# MPP6 – Uncharacterized protein, Gallus gallus [E1BS31]

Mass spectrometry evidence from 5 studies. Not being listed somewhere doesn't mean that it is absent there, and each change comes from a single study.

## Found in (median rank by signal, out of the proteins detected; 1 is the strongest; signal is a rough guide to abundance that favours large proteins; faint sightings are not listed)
* liver  #620 of 5300 (1 study)
* brain  #970 of 6300 (1 study)
* chondrogenic micromass culture  #1200 of 5900 (1 study)
* midbrain  #2200 of 5800 (1 study)

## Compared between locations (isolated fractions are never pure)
* migrasomes (collagen) vs cell body, in Gallus gallus embryo cells: 2.6× higher (n=3)